Title: NSF attachment protein beta (NAPB), Sus scrofa

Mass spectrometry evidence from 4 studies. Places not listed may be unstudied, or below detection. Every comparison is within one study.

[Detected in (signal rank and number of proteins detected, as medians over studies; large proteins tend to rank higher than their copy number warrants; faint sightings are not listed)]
caudate nucleus; no. 260 of 5100 (1 study)
cerebral cortex; no. 280 of 4600 (1 study)
pituitary gland; no. 2100 of 6400 (1 study)
pancreatic ductal organoids; no. 3100 of 8300 (1 study)
pancreas; no. 3800 of 6900 (1 study)